Title: Sulfotransferase (SULT1C4) in Canis lupus

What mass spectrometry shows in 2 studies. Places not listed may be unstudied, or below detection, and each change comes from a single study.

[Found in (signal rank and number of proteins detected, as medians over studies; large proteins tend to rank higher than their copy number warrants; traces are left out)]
* endothelial colony-forming cells [#2000 of 7200 (1 study)]

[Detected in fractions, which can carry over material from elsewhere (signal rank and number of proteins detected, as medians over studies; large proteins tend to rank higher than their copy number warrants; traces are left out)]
* distal colon, mucus [#530 of 3600 (1 study)]
* proximal colon, mucus [#560 of 3200 (1 study)]
* jejunum, mucus [#840 of 3500 (1 study)]
* cecum, mucus [#820 of 2700 (1 study)]